# CLIC4 – Chloride intracellular channel protein in Felis catus

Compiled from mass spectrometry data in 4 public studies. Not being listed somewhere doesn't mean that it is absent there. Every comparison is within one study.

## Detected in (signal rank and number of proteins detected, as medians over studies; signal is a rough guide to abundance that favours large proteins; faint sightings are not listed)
  renal cortex	rank 280 of 2600 (1 study)
  renal medulla	rank 340 of 2400 (1 study)
  oocytes	rank 840 of 3200 (1 study)
  blood serum	rank 940 of 1600 (1 study)
  connective tissue	rank 1100 of 1800 (1 study)